# Adrenal steroids in pregnant Sprague-Dawley rats under marginal zinc deficiency plus DEHP versus controls

Pregnant Sprague-Dawley rats were fed a marginally zinc-deficient diet and exposed to the plasticizer di(2-ethylhexyl) phthalate (DEHP), and their adrenal glands were compared with those of dams on a control diet using a targeted steroid panel. Zinc status and DEHP are both thought to disturb the maternal stress-hormone axis. DEHP is broken down in the body to mono(2-ethylhexyl) phthalate (MEHP).

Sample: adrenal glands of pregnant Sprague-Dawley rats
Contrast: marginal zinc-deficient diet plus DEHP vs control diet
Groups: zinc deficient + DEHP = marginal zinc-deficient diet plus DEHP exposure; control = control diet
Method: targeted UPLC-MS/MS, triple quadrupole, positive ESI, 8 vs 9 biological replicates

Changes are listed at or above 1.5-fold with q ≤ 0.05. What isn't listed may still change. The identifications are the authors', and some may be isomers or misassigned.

Of 12 compounds compared, 1 was higher and none lower in “zinc deficient + DEHP” than in “control”.

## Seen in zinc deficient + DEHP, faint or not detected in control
Mono(2-ethylhexyl) phthalate: 8/8 replicates.

MEHP, the DEHP metabolite, was detected only in exposed dams and was the entry that passed the test for change. No adrenal steroid passed that strict test under the combined diet and exposure, though smaller shifts cannot be ruled out.